**MPD1 (Protein disulfide-isomerase MPD1), Saccharomyces cerevisiae**

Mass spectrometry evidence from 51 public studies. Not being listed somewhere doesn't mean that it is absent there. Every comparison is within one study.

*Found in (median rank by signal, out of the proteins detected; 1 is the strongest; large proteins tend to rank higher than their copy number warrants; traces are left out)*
- meiotic cells: #1500 of 2600 (1 study)
- cultured cells: #1800 of 3600 (42 studies, middle half 1400 to 2100)

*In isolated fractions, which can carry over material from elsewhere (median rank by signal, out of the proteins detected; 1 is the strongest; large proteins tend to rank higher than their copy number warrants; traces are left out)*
- cultured cells, 6,000 g pellet: #740 of 4000 (1 study)
- cultured cells, 3,000 g pellet: #860 of 3900 (1 study)
- cultured cells, 1,000 g pellet: #910 of 3900 (1 study)
- cultured cells, 12,000 g pellet: #980 of 3600 (1 study)

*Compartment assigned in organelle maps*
- endoplasmic reticulum: yeast cells

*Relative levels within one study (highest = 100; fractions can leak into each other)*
- fractions of cultured cells: ER membranes, Rtn1 immunoisolation 100, crude membranes 23, whole 11, carbonate-washed membranes 6
- fractions of cultured cells: 6,000 g pellet 100, 3,000 g pellet 89, 1,000 g pellet 81, 12,000 g pellet 45, down to 24,000 g pellet 15

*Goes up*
- tunicamycin (4 h) vs untreated — wild-type Saccharomyces cerevisiae cells grown in SCD medium — 3.9-fold (n=4)
- tunicamycin (2 h) vs untreated — wild-type Saccharomyces cerevisiae cells grown in SCD medium — 2-fold (n=4)
- rpn4 deletion vs wild type, both untreated — wild-type Saccharomyces cerevisiae cells grown in SCD medium — 1.6-fold (n=4)
- tunicamycin (4 h) vs untreated, in rpn4 deletion cells — wild-type Saccharomyces cerevisiae cells grown in SCD medium — 2.1-fold (n=4)
- NatB catalytic subunit (naa20) knockout vs wild type, both in synthetic complete medium at 30 °C — BY4741 yeast cells — 2-fold (n=4)
- 37 °C for 60 min vs 25 °C, Hsf1-depleted Msn2/4-deleted cells — Saccharomyces cerevisiae cells — 2.4-fold (n=3)
- 42 °C for 30 min vs 25 °C, control strain — Saccharomyces cerevisiae anchor-away strain cells — 2-fold (n=3)
- heat stress (39 C) vs unstressed — formaldehyde cross-linked total lysate (low-speed clarified) of Saccharomyces cerevisiae cells expressing Myc-tagged Tpk3 — 2.2-fold (n=3)
- heat stress (39 C) vs unstressed, supernatant fraction — high-speed sedimentation fractions of cross-linked lysate of Saccharomyces cerevisiae cells expressing Myc-tagged Tpk3 — 2.2-fold (n=3)
- 8 mM DTT (2 h) vs untreated — whole-cell homogenate of Saccharomyces cerevisiae (strain SSY122) cells grown in SCD medium — 2.7-fold (n=3)
- 2 ug/ml tunicamycin (3 h) vs untreated — whole-cell homogenate of Saccharomyces cerevisiae (strain SSY122) cells grown in SCD medium — 3.6-fold (n=3)
- ethanol vs glucose as carbon source, wild type — Saccharomyces cerevisiae cells — 1.8-fold (n=4)
- prior heat shock vs no heat shock, 1 h glucose starvation — haploid Saccharomyces cerevisiae cells grown in SCD medium — 1.6-fold (n=4)
- prior heat shock vs no heat shock, 1 h glucose starvation with antimycin A — haploid Saccharomyces cerevisiae cells grown in SCD medium — 1.7-fold (n=4)
- prior heat shock vs no heat shock, 20 h glucose starvation with antimycin A — haploid Saccharomyces cerevisiae cells grown in SCD medium — 1.8-fold (n=4)
- 37 °C vs 23 °C in wild type — mitochondria isolated from Saccharomyces cerevisiae YPH499 cells — 1.7-fold (n=4)

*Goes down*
- nitrogen limitation (C/N 50) vs carbon limitation — Saccharomyces cerevisiae chemostat cultures at dilution rate 0.2 per hour — 1.3-fold (n=2)

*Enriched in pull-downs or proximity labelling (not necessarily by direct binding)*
- Prp43-TAP pull-down vs untagged control pull-down — TAP pull-downs from Saccharomyces cerevisiae BY4741 cells grown in YPD — quantified only in Prp43-TAP (n=4)